Title: B4DQ50 protein-glutamine gamma-glutamyltransferase in Homo sapiens

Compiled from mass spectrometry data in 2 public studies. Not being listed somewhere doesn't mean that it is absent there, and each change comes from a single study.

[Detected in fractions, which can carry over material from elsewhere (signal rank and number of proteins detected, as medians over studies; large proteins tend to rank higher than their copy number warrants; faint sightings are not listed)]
- K562 cells, SMA-resistant membranes — rank 170 of 710 (1 study)
- spinal microtissues, culture medium — rank 190 of 830 (1 study)
- Jurkat cells, SMA-resistant membranes — rank 440 of 1500 (1 study)